# PF3D7_1231100, Ras-related protein Rab-2, Plasmodium falciparum

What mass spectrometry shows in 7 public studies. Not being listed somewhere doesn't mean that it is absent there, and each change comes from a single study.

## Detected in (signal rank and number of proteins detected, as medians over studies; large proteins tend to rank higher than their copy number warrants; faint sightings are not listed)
  cultured cells (Plasmodium falciparum with Homo sapiens): no. 93 of 2500 (1 study)
  gametocytes: no. 200 of 4300 (1 study)
  cultured cells: no. 330 of 3800 (2 studies, 290 to 370)
  stage V gametocytes: no. 420 of 2300 (1 study)
  asexual blood stage (Plasmodium falciparum with Homo sapiens): no. 760 of 5900 (1 study)

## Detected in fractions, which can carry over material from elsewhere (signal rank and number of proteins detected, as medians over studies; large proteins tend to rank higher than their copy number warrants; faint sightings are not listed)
  gametocytes, 25-35% sucrose fraction: no. 71 of 1600 (1 study)
  gametocytes, 45-60% sucrose fraction: no. 94 of 1700 (1 study)
  gametocytes, 35-45% sucrose fraction: no. 98 of 1700 (1 study)

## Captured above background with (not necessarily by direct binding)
  probe 1590 pull-down vs DMSO control, in probe pull-downs from saponin-freed Plasmodium falciparum 3D7 blood-stage parasites: quantified only in probe 1590 (n=3)
  probe 1591 pull-down vs DMSO control, in probe pull-downs from saponin-freed Plasmodium falciparum 3D7 blood-stage parasites: quantified only in probe 1591 (n=3)